## Ifi204, Interferon-activable protein 204, Mus musculus

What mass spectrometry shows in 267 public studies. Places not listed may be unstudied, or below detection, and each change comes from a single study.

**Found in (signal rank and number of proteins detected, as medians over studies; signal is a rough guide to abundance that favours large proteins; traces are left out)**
- dorsal root ganglion macrophages  no. 71 of 1900 (1 study)
- spinal cord macrophages  no. 190 of 8400 (1 study)
- ML-1 cells  no. 260 of 7000 (1 study)
- liver endothelial cells  no. 220 of 4100 (1 study)
- liver sinusoidal endothelial cells  no. 320 of 6500 (1 study)
- skin fibroblasts  no. 300 of 5400 (1 study)
- bone marrow monocytes  no. 280 of 4100 (1 study)
- preosteoclasts  no. 350 of 5600 (1 study)
- pericytes  no. 480 of 5000 (1 study)
- bone marrow-derived macrophages  no. 510 of 5100 (11 studies, middle half 470 to 810)
- peritoneal macrophages  no. 620 of 6800 (1 study)
- cultured microglia  no. 640 of 7000 (1 study)
- splenic red pulp macrophages  no. 620 of 6400 (1 study)
- MutuDC cells  no. 640 of 6400 (1 study)
- peritoneal exudate cells  no. 640 of 4700 (1 study)
- lung fibroblasts  no. 1100 of 7100 (1 study)
- small intestine  no. 990 of 6000 (2 studies, 80 to 1900)
- cortical thymic epithelial cells  no. 710 of 2900 (1 study)
- 3T3-L1 adipocytes  no. 720 of 3000 (1 study)
- lung tumor  no. 990 of 5500 (1 study)
- bone marrow-derived dendritic cells (Mus musculus with Murine coronavirus)  no. 720 of 2600 (1 study)
- blood myeloid cells  no. 1100 of 6000 (1 study)
- N9 microglia  no. 1200 of 6300 (1 study)
- cecal submucosal edema  no. 670 of 2100 (1 study)
- fibroblasts  no. 1200 of 6400 (2 studies, 1000 to 1400)
- bone marrow inflammatory monocytes  no. 1300 of 6700 (1 study)
- diaphragm  no. 1200 of 6100 (1 study)
- immortalized macrophages  no. 910 of 3400 (2 studies, 720 to 1100)
- hepatocellular carcinoma tumor  no. 550 of 1100 (1 study)
- kidney glomerulus  no. 1600 of 8800 (1 study)
- spleen  no. 1500 of 7500 (9 studies, middle half 880 to 2200)
- peritoneal mast cells  no. 1200 of 4700 (1 study)
- BV-2 cells  no. 1500 of 6000 (5 studies, 170 to 2100)
- ovary  no. 1600 of 6900 (2 studies, 1100 to 2100)
- cortical GFP-negative cells  no. 1300 of 4700 (1 study)
- bone marrow  no. 1700 of 7600 (2 studies, 1500 to 2000)
- gonadal adipose tissue  no. 1600 of 6400 (1 study)
- thymus  no. 1800 of 7900 (2 studies, 1600 to 2000)
- lung neutrophils  no. 1300 of 4000 (2 studies, 910 to 1700)
- Hoxb8-derived macrophages  no. 1500 of 5100 (2 studies, 640 to 2300)
- glomerular endothelial cells  no. 1300 of 4000 (1 study)
- embryonic fibroblasts  no. 1800 of 6600 (12 studies, middle half 1400 to 2600)
- immortalized bone marrow-derived macrophages  no. 1400 of 4400 (5 studies, 370 to 2400)
- osteoclasts  no. 1300 of 3400 (1 study)
- muscle stem cells  no. 1800 of 6900 (1 study)
- saliva  no. 1200 of 2700 (1 study)
- liver-recruited macrophages  no. 1500 of 4600 (1 study)
- MPC3 cells  no. 1200 of 2500 (1 study)
- bone marrow-derived dendritic cells  no. 1300 of 2900 (2 studies, 950 to 1600)
- gonadal white adipocytes  no. 2100 of 7600 (1 study)
- MEF cells  no. 1800 of 5100 (1 study)
- CD8+ T cells  no. 2100 of 7200 (4 studies, 1200 to 5000)
- TtT/GF cells  no. 1100 of 2000 (1 study)
- Pfa1 cells  no. 1600 of 4100 (1 study)
- subcutaneous white adipose tissue  no. 2000 of 6100 (3 studies, 1400 to 2600)
- Pfa1 embryonic fibroblasts  no. 1100 of 1900 (1 study)
- colon  no. 2300 of 7500 (5 studies, 1300 to 3900)
- aorta  no. 1800 of 4800 (1 study)
- tendon  no. 1600 of 3600 (1 study)
- splenic CD4+ T cells  no. 1100 of 1700 (1 study)
- natural killer cells  no. 1800 of 4600 (2 studies, 1600 to 2000)
- blood basophils  no. 1700 of 3700 (1 study)
- mesangial cells  no. 1700 of 3500 (1 study)
- back skin dermis  no. 1300 of 1900 (1 study)
- microglia  no. 2200 of 5600 (10 studies, middle half 1300 to 2700)
- visceral adipose tissue  no. 2400 of 6400 (2 studies, 2400 to 2500)
- heart left ventricle  no. 2200 of 5100 (1 study)
- synovial fluid  no. 1300 of 2000 (1 study)
- RAW264.7 cells  no. 2200 of 5100 (4 studies, 1100 to 3600)
- muscle  no. 1800 of 3500 (1 study)
- C2C12 cells  no. 2500 of 6100 (2 studies, 2100 to 2900)
- mammary xenograft tumor (Homo sapiens with Mus musculus)  no. 3000 of 8100 (1 study)
- AML cells  no. 2500 of 5600 (1 study)
- iKras PDAC cells  no. 2400 of 5100 (1 study)
- subcutaneous adipose tissue  no. 2700 of 6200 (2 studies, 2500 to 2800)
- adipose tissue  no. 2700 of 6500 (1 study)
- lung adenocarcinoma cells  no. 2500 of 5500 (1 study)
- NIH-3T3 cells  no. 2600 of 5700 (5 studies, 1600 to 4600)
- lymph node fibroblastic reticular cells  no. 1800 of 2800 (1 study)
- small cell lung cancer cells  no. 2700 of 5700 (1 study)
- C2C12 myotubes  no. 2600 of 5400 (2 studies, 980 to 4200)
- heart  no. 2500 of 4800 (7 studies, 1600 to 4000)
- KP-1 cells  no. 2200 of 3600 (1 study)
- liver  no. 2800 of 5700 (49 studies, middle half 1800 to 3300)
- testis  no. 3600 of 9500 (2 studies, 390 to 6900)
- J774A.1 cells  no. 2900 of 5900 (1 study)
- lung  no. 3000 of 6300 (9 studies, middle half 2300 to 3400)
- kidney  no. 2900 of 5900 (10 studies, middle half 2600 to 4000)
- bone marrow neutrophils  no. 2500 of 4200 (1 study)
- soleus muscle  no. 2700 of 5000 (2 studies, 2200 to 3100)
- glomerulus  no. 3200 of 7200 (2 studies, 1500 to 4900)
- NCU10K cells  no. 2300 of 3600 (1 study)
- IMG microglial cells  no. 3400 of 7700 (2 studies, 3100 to 3700)
- skeletal muscle  no. 3100 of 6500 (3 studies, 2200 to 4200)
- brown adipose tissue  no. 3100 of 6300 (2 studies, 2500 to 3700)
- large intestine  no. 3300 of 7300 (1 study)
- intestine  no. 3500 of 7600 (3 studies, 2400 to 4900)
- pancreas  no. 3500 of 7400 (2 studies, 2800 to 4100)
- KPK cells  no. 2500 of 3700 (1 study)
- quadriceps muscle  no. 2800 of 4700 (2 studies, 2600 to 3100)
- sublingual gland  no. 2600 of 3900 (1 study)
- jejunum  no. 3600 of 7600 (2 studies, 3400 to 3900)
- Hepa 1-6 cells  no. 3700 of 7800 (1 study)
- skin  no. 3100 of 5500 (2 studies, 1700 to 4500)
- epididymal white adipose tissue  no. 3100 of 5500 (4 studies, 1000 to 4100)
- primary myoblasts  no. 3300 of 6000 (1 study)
- alveolar macrophages  no. 2700 of 4000 (1 study)
- round spermatids  no. 3100 of 5200 (1 study)
- LM3 cells  no. 3300 of 5800 (1 study)
- cardiomyocytes  no. 3300 of 5500 (1 study)
- hematopoietic progenitor cells  no. 3600 of 6600 (1 study)
- cytotoxic T cells  no. 3600 of 6600 (1 study)
- nucleus pulposus  no. 3000 of 4300 (1 study)
- tenocytes  no. 3600 of 6200 (1 study)
- sciatic nerve  no. 3800 of 6800 (2 studies, 3700 to 3900)
- forebrain  no. 4000 of 7600 (1 study)
- neuroblastoma tumor  no. 4200 of 8200 (2 studies, 3100 to 5300)
- hepatoma cells  no. 4400 of 8600 (1 study)
- glomeruli  no. 4800 of 9700 (1 study)
- CD4+ T cells  no. 4200 of 7100 (3 studies, 1000 to 4300)
- cortex  no. 4100 of 6700 (1 study)
- thoracic aorta  no. 4500 of 7900 (1 study)
- cerebral cortex  no. 4300 of 6800 (1 study)
- brain  no. 4700 of 7400 (2 studies, 2700 to 6700)
- blood progenitor cells  no. 5200 of 8300 (1 study)
- podocytes  no. 4900 of 7400 (1 study)
- stomach  no. 5300 of 7700 (3 studies, 3400 to 5400)

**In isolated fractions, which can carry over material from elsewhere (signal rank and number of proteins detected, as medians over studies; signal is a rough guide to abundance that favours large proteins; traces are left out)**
- pancreatic cancer cells, culture medium  no. 520 of 2800 (1 study)
- liver, extracellular matrix  no. 540 of 2800 (1 study)
- RAW264.7 cells, phagosomes  no. 540 of 2800 (1 study)
- gonadal white adipocytes, culture medium  no. 1000 of 6900 (1 study)
- MH-S cells, extracellular vesicles  no. 910 of 4300 (1 study)
- bone marrow, membranes  no. 1500 of 8500 (1 study)
- bone marrow, cytoplasm  no. 1700 of 7300 (1 study)
- heart left ventricle, soluble fraction  no. 1600 of 5500 (1 study)

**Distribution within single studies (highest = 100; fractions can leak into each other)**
- glomerular endothelial cells 100, mesangial cells 90
- liver 100, kidney 57, brain 15
- cultured microglia 100, microglia 14, BV-2 cells 14
- liver 100, kidney 77, brain 27
- subcutaneous white adipose tissue 100, spleen 95, gonadal adipose tissue 81, bone marrow 72, down to stomach 29

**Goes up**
- secreted proteins in concentrated culture supernatant of mouse 9091 pancreatic cancer cells | trametinib plus nintedanib (7 days) vs untreated | 1.6× (n=3)
- FACS-sorted blood progenitor cells from mice | GATA-2 -77 enhancer mutant vs wild type | 1.8× (n=3)
- bone marrow-derived macrophages of C57BL/6 mice differentiated in culture with CSF1 | LPS vs untreated | 3.1× (n=3)
- conditioned medium (secretome) of cultured wild-type mouse bone marrow-derived macrophages | M1 polarisation vs M0, wild-type macrophages | 2× (n=4)
- conditioned medium (secretome) of cultured c-Rel knockout mouse bone marrow-derived macrophages | M1 polarisation vs M0, c-Rel knockout macrophages | 2× (n=4)
- bone marrow-derived macrophages differentiated in vitro with M-CSF from C57BL/6J mice | LPS (10 ng/ml, 24 h) vs untreated | 1.6× (n=4)
- cultured Kras-driven mouse cancer cells (PMXS vector control line) | interferon gamma vs untreated | 1.3× (n=3)
- CD8+ T cells from wild-type mice | CD3/CD28 stimulation for 48 h vs not stimulated, Foxk1 knockout | 2.5× (n=4)
- FFPE colon tissue of mice | DSS colitis vs untreated | 2.2× (n=3)
- decellularized extracellular matrix of colon from mice | DSS colitis day 10 vs healthy | 1.7× (n=5)
- corpus callosum of mice | lysolecithin lesion at 7 dpi vs no injection | quantified only in 7 dpi (n=4)
- corpus callosum of mice | lysolecithin lesion at 14 dpi vs no injection | quantified only in 14 dpi (n=5)
- mouse embryonic fibroblasts and early iPSC colonies during reprogramming with Yamanaka factors | CYLD-deficient vs wild-type, day 3 of reprogramming | 3.8× (n=3)
- immortalized mouse embryonic fibroblasts | Clpp knockout vs control, both with non-targeting siRNA | 3.6× (n=3)
- immortalized mouse embryonic fibroblasts | Clpp knockout plus Lonp1 knockdown vs control | 2.7× (n=3)
- mouse EPP2 pancreatic cancer cells with doxycycline-induced Cas9 | Ctu1 knockout vs control, both with 50 nM rapamycin | 1.5× (n=5)
- mouse EPP2 pancreatic cancer cells with doxycycline-induced Cas9 | Elp3 knockout vs control, both with 50 nM rapamycin | 1.7× (n=5)
- heart tissue of adult mice | transverse aortic constriction (7 days) vs sham surgery (7 days) | 1.9× (n=4)
- immortalized adult-derived mouse microglial (IMG) cells | LPS (24 h) vs untreated, in wild type cells | 5.7× (n=3)
- immortalized adult-derived mouse microglial (IMG) cells | LPS (24 h) vs untreated, in Kdm5b knockout cells | 4× (n=3)
- immortalised bone marrow-derived macrophages (iBMDM) from mice, control sgRNA | LPS (12 h) vs untreated | 3.2× (n=4)
- J774.2 mouse macrophage cells | Mycobacterium tuberculosis infection (MOI 5, 24 h) vs uninfected | 1.9× (n=3)
- kidney of adult mice | unilateral ureteral obstruction vs sham operation | quantified only in UUO (n=5)
- kidney of C57BL/6J mice | 4 weeks vs 1 week of age | 1.8× (n=10)
- kidney of mice with hepatocyte-specific Uox deletion and control mice | liver-specific Uox knockout vs control | 2.2× (n=6)
- left atrium of male C57BL/6J mice | old (20 months) vs young (3 months) | 1.9× (n=5)
- left ventricle of male C57BL/6J mice | old (20 months) vs young (3 months) | 2× (n=5)
- leukemia stem cell-enriched GFP+Kit+ bone marrow cells from mice transplanted with LSK cells transduced with an oncogene | AML1-ETO-driven vs MLL-AF9-driven leukemia | 9.8× (n=4)
- Lin-negative leukemia stem cells sorted from spleens of leukemic mice | Slc6a6 (TauT) knockout vs wild type | 11× (n=5)
- livers of 5-week-old HyD-LIR flox/flox mice | hepatocyte-specific HyD-LIR-Venus expression (Alb-Cre) vs HyD-LIR flox/flox control without Cre | 2.3×
- liver of mice | CDAHFD vs regular chow | 1.7× (n=6)
- liver of male C57BL/6 mice | CCl4 vs olive oil control | 1.7× (n=3)
- liver of mice | advanced NASH (fibrotic) vs normal | 1.9× (n=8)
- liver of adult male CD2F1 mice | C26 tumour-bearing cachexia vs PBS control, both vehicle-treated | quantified only in cachexia vehicle (n=4)
- lung tissue of mice | bleomycin-induced fibrosis at day 28 vs healthy day 0 | 2.4× (n=4)
- macrophages differentiated in culture from mouse Hoxb8 progenitors with M-CSF | LPS (100 ng/ml, 24 h) vs untrained | 3.9× (n=4)
- macrophages differentiated in culture from mouse Hoxb8 progenitors with M-CSF | poly(I:C) (10 µg/ml, 24 h) vs untrained | 3.6× (n=4)
- matrix vesicles isolated from extracellular matrix of MC3T3-E1 mouse osteoblast cultures | day 21 vs day 7 of osteogenic differentiation | 3.8× (n=3)
- CD11b-positive microglia isolated from cerebrum of mice | APP NL-G-F knock-in vs wild type, 6 months old | 4.1× (n=3)
- CD11b-positive microglia isolated from cerebrum of mice | APP NL-G-F knock-in vs wild type, 12 months old | 6.6× (n=3)
- FACS-sorted microglia from brains of adult C57BL/6 mice | human P301L tau AAV vs control AAV, without prior alcohol | 3.5× (n=15)
- FACS-sorted microglia from brains of adult C57BL/6 mice | human P301L tau AAV vs control AAV, both after early-life alcohol exposure | 2.5× (n=16)
- FACS-sorted microglia from the ipsilateral brain hemisphere of 3-month-old male C57BL/6 mice | TBI with hASC small extracellular vesicles vs sham | 2.7× (n=5)
- MutuDC dendritic cell line from mouse | CpG vs mock | 3.6× (n=3)
- MutuDC dendritic cell line from mouse | bafilomycin A1 vs mock | 1.5× (n=3)
- NIH3T3 mouse fibroblast stable clones expressing human Erk1 | Erk1 R84H vs wild-type Erk1, day 1 | 2.2× (n=3)
- pancreas of mice | cerulein-induced acute pancreatitis vs sham | 2.4× (n=6)
- mouse RAW264.7 macrophage cell line | IFN-γ and LPS (24 h) vs untreated | 7.1× (n=3, technical repeats)
- phagosomes isolated from RAW264.7 mouse macrophages | IFN-γ activation vs resting | 3.3× (n=3)
- RAW264.7-Dox-Cas9 mouse macrophage cells with Cas9 induced by doxycycline | LPS vs untreated, in ROSA control knockout cells | 5.7× (n=3)
- right atrium of male C57BL/6J mice | old (20 months) vs young (3 months) | 1.6× (n=5)
- right ventricle of mice | Pkp2 conditional knockout vs control | 2.1× (n=5)
- right ventricle of male C57BL/6J mice | old (20 months) vs young (3 months) | 1.6× (n=5)
- spleen of C57BL/6J mice | 4 weeks vs 1 week of age | 2.9× (n=10)
- flow-sorted splenic CD4+ T cells from Plasmodium chabaudi-infected mice at day 6 of infection | activated (CD11a-positive) vs control (CD11a-negative) CD4+ T cells, in wild-type mice | 3.2× (n=3)
- superior mesenteric artery of 14-week-old mice | smooth muscle-specific LRP1 knockout vs wild type | quantified only in LRP1 knockout (n=4)
- triceps muscle of mice | exercise training vs sedentary | 2.1× (n=5)
- ventricular septum of male C57BL/6J mice | old (20 months) vs young (3 months) | 1.8× (n=5)
- in vitro-expanded IL-17-producing γδ T cells from mouse lymph nodes | IL-1β and IL-23 (psoriatic) vs IL-7 alone (homeostatic) | 1.8× (n=12)

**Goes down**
- conditioned medium of lethally irradiated mouse 3T3-J2 fibroblast feeder cells | low-quality vs standard-quality feeder layer, medium at 16 h | 3.8× (n=3)
- primary B cells from mouse lymph nodes | activated vs naive | 3.1× (n=3)
- CD19+ B cells sorted from lymph nodes of adult C57BL/6 mice | LPS and IL-4 (24 h) vs naive | 1.8× (n=3)
- mouse C3H10T1/2 cells | Acly shRNA knockdown vs control | 2.7× (n=3)
- primary hepatocytes isolated from mouse liver, cultured | Lrrc58 siRNA B vs scramble siRNA | 2.4× (n=5)
- Hoxb8-immortalized myeloid progenitors from C57BL/6 mice differentiated into macrophages in culture | CCDC134 knockout vs control sgRen | 2.9× (n=4)
- immortalized adult-derived mouse microglial (IMG) cells | Kdm5b knockout pool vs wild type, both with 50 mM ethanol for 24 h | 1.9× (n=3)
- immortalized adult-derived mouse microglial (IMG) cells | Kdm5b knockout pool vs wild type, both with interleukin-4 for 24 h | 1.9× (n=3)
- immortalized adult-derived mouse microglial (IMG) cells | Kdm5b knockout pool vs wild type, both with LPS for 24 h | 2.4× (n=3)
- inguinal white adipose tissue of adult male C57BL/6J mice | high-fat diet-induced obesity vs chow-fed control | 1.7× (n=5)
- liver of male C57BL/6 mice | NPLC0393 vs no NPLC0393, both with CCl4 | 1.4× (n=3)
- liver of mice | HPRT1 DsiRNA lipid nanoparticles vs no lipid nanoparticles, LDLR knockout | 1.8× (n=3)
- NIH3T3 mouse fibroblast stable clones expressing human Erk1 | day 3 vs day 1 after plating, Erk1 R84H | 1.7× (n=3)
- primary hepatocytes isolated from liver of adult male C57BL/6NTac mice and 2D-cultured vs liver of adult male C57BL/6NTac mice | 24 h 2D culture of primary hepatocytes vs whole liver | 3.1× (n=8)
- RAW264.7-Dox-Cas9 mouse macrophage cells with Cas9 induced by doxycycline | Psmb7 knockout vs ROSA control knockout, both stimulated with LPS | 1.6× (n=3)

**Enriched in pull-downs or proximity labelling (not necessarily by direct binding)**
- BCR-ABL1 transformed mouse pre-B leukemia cells expressing Ikzf1 and Ikzf3 (non-targeting control CRISPR), anti-beta-catenin pull-downs vs BCR-ABL1 transformed mouse pre-B leukemia cells expressing Ikzf1 and Ikzf3 (non-targeting control CRISPR), anti-IgG control pull-downs | anti-beta-catenin pull-down vs IgG control pull-down, in wild-type cells | quantified only in WT beta-catenin IP (n=3)
- BCR-ABL1 transformed mouse pre-B leukemia cells with Ikzf1 and Ikzf3 dual CRISPR knockout, anti-beta-catenin pull-downs vs BCR-ABL1 transformed mouse pre-B leukemia cells with Ikzf1 and Ikzf3 dual CRISPR knockout, anti-IgG control pull-downs | anti-beta-catenin pull-down vs IgG control pull-down, in Ikzf1/Ikzf3 knockout cells | quantified only in KO beta-catenin IP (n=3)
- anti-GR ChIP pull-downs from mouse embryonic fibroblasts | anti-GR pull-down vs IgG pull-down, in wild-type cells | 2.2× (n=3)

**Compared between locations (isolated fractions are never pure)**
- extracellular vesicles from mouse 4T1 breast cancer cells | MoVes vs large EVs | 3.7× lower (n=3)
- Mus musculus bone marrow monocytes | CD11b-high vs CD11b-low precursors, both from control mice | 2.1× higher (n=4)
- Mus musculus | GFP-positive interneurons vs GFP-negative cells, both sham | quantified only in GFP- sham (n=6)
- Mus musculus | cTECs vs mTECs | 1.4× lower (n=3)
- Mus musculus | kidney vs brain | 2.8× higher (n=2)
- Mus musculus nuclear extract | kidney vs liver, ZT4 | 1.8× lower (n=3)
- Mus musculus nuclear extract | kidney vs liver, ZT7 | 2.5× lower (n=3)
- Mus musculus | liver vs brain | 6.8× higher (n=2)
- Mus musculus | liver vs brain | 3.6× higher (n=2)
- Mus musculus nuclear extract | lung vs liver, ZT7 | 1.6× lower (n=3)
- Mus musculus | sorted mast cells vs total peritoneal exudate cells | 2.1× lower (n=6)
- Mus musculus | pDC vs cDC1 | 2.4× lower (n=4)
- Mus musculus | podocytes vs endothelial cells | quantified only in endothelial (n=5)
- soleus muscle of mice, dissected into parts | tendon vs central muscle | 4.3× higher (n=4)
- soleus muscle of mice, dissected into parts | tendon vs muscle-tendon junction | 4.1× higher (n=4)

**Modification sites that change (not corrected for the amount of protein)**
- S179 phosphorylation (A0A1Z3MI45): quiescent primary lung fibroblasts from mice, grown to confluence in culture | 32 °C vs 37 °C, both in 350 mOsm/l medium | 2.5× lower (n=2)
- T106 phosphorylation (P0DOV2): mouse NIH3T3 cell clones stably expressing human Erk1 | day 3 vs day 1 after plating, Erk1 R84H | 2.3× lower (n=3)